APZ42_032062 Protein kinase domain-containing protein in Daphnia magna [A0A164MAB3]

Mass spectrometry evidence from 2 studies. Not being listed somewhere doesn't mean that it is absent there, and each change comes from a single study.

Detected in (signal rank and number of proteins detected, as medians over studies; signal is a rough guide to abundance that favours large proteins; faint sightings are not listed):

whole organism	#440 of 2300 (1 study)
whole body	#910 of 4400 (1 study)
gut	#1300 of 5000 (1 study)